**Equus caballus ALDH6A1 (Aldehyde dehydrogenase 6 family member A1)**

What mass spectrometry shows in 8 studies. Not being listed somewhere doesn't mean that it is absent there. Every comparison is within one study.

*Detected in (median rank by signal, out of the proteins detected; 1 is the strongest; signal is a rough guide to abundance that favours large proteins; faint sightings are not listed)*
- right ventricle [#95 of 4600 (1 study)]
- right atrium [#110 of 3900 (2 studies, 86 to 130)]
- left ventricle [#120 of 3600 (2 studies, 98 to 150)]
- left atrium [#120 of 3100 (3 studies, 100 to 140)]
- yolk sac fluid [#76 of 660 (1 study)]
- endometrium [#350 of 2000 (1 study)]
- superficial digital flexor tendon [#690 of 4600 (1 study)]
- deep digital flexor tendon [#670 of 3900 (1 study)]
- common digital extensor tendon [#670 of 3800 (1 study)]
- dental pulp [#440 of 880 (1 study)]
- articular cartilage [#820 of 3000 (1 study)]